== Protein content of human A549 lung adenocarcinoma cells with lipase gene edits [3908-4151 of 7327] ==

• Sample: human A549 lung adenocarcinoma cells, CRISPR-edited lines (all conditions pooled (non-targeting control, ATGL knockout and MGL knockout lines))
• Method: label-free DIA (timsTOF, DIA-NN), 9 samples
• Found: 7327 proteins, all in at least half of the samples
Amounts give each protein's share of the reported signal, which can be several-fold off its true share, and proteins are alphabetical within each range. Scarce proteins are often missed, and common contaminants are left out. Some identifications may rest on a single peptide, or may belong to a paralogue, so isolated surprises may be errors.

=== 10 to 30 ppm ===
• AARS2
• ABCB10
• ABCB7
• ACBD6
• ACSF2
• ANPEP
• AP1G2
• APP
• ARAF
• ARHGEF2
• ARMC6
• ARMC8
• ASRGL1
• ASS1
• ATAD2
• AVL9
• BAZ1A
• BCAR1
• BICD2
• BSCL2
• C5orf22
• CAMSAP1
• CCDC88A
• CCNB2
• CD58
• CDC42SE2
• CDK7
• CDKN1A
• CDKN2AIP
• CEP131
• CEP192
• CHAF1B
• CHD1
• CHTF18
• CLCN7
• CLDN1
• CLDN2
• CMTR1
• COG2
• COG7
• COMMD6
• COMTD1
• CRLF3
• CSGALNACT1
• CST3
• CTDSPL2
• CTTNBP2NL
• CYTH2
• DAPK3
• DCAF1
• DCUN1D1
• DICER1
• DMTN
• DTX3L
• DUS2
• DUS3L
• ECD
• EHMT1
• EHMT2
• ELOVL1
• ENDOD1
• ENOPH1
• ERCC1
• ERF
• ETFDH
• EXOC2
• FAM120C
• FLAD1
• FMC1
• FMNL2
• FOCAD
• GALC
• GALK2
• GFPT2
• GLA
• GLYR1
• GOLGA1
• GON7
• GPR107
• GTPBP6
• HAUS8
• HDHD3
• HEATR6
• HTT
• IFT74
• IGF1R
• INO80C
• INPP5F
• INTS3
• IPO8
• IQSEC2
• KCTD15
• KCTD9
• KIF3A
• KLC4
• KRT20
• KYAT3
• LDLR
• LLPH
• LPGAT1
• LRPAP1
• LRRC57
• MACROD1
• MAP3K2
• MARK3
• MAX
• MBD2
• MED13
• MED17
• MELTF
• METTL26
• MGME1
• MINDY3
• MIOS
• MLF2
• MLKL
• MRPS11
• MRPS30
• MSI2
• MSRB2
• MT-ATP8
• MTERF3
• MTX3
• MVD
• NABP2
• NAT14
• NCAPH2
• NDC80
• NDE1
• NDUFAF5
• NFKB1
• NOC4L
• NOTCH2
• NPEPL1
• NRF1
• NT5DC2
• NT5DC3
• OARD1
• OPLAH
• PALM2AKAP2
• PCCA
• PDCL
• PDE4D
• PDZD8
• PHKG2
• PHLDB2
• PHRF1
• PI4K2A
• PIP4K2A
• PLAAT3
• PLCB4
• PLSCR1
• POGLUT1
• POLE4
• POLR2M
• POLR3D
• POLR3G
• PPP1R2
• PPP2R2D
• PPP2R5C
• PPT1
• PRG4
• PRRC2A
• PRRC2B
• PRTFDC1
• PSMG4
• PTAR1
• PTDSS2
• PTER
• PURB
• PXMP2
• QRICH1
• RAB11A
• RAB3B
• RABEP1
• RALGAPB
• RAP1A
• RB1
• RBM33
• REEP4
• RFX1
• RIOX2
• RPF1
• RPL7L1
• RPTOR
• SAMD4B
• SARM1
• SCAF11
• SCPEP1
• SDAD1
• SDF2L1
• SH3BP4
• SHOC2
• SIRPA
• SLC12A4
• SLC16A3
• SLC35F6
• SLC49A4
• SMC5
• SMG1
• SMPD4
• SNX15
• SPAG5
• SPATA20
• SRGAP1
• SRR
• STK10
• STK3
• STX6
• TAF9
• TANK
• TAP1
• TASOR
• TCF25
• TGFB1
• TGOLN2
• THOC3
• THOC7
• TLK2
• TMEM184C
• TMF1
• TNFRSF10B
• TOLLIP
• TOM1
• TOR3A
• TRRAP
• TSEN34
• TSPYL5
• UAP1
• UBAC2
• UBE4A
• UPF3B
• UQCR10
• VAC14
• VIRMA
• VPS37C
• VPS52
• VPS53
• WASHC3
• WIZ
• YTHDC1
• YTHDF1
• ZC3H7B
• ZNG1A